## VATD Vacuolar ATP synthase subunit D homolog in Homo sapiens

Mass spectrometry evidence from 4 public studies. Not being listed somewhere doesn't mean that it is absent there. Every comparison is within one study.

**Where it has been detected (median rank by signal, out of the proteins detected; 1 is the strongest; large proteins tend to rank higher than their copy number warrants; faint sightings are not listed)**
* coronary artery smooth muscle cells [no. 1900 of 3600 (2 studies, 1700 to 2200)]
* T24 cells [no. 3500 of 5700 (1 study)]

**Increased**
* surface proteins of human monocyte-derived macrophages differentiated in culture from CD14+ blood monocytes | interferon gamma (M1 polarisation) vs M-CSF-only control | 1.6× (n=2)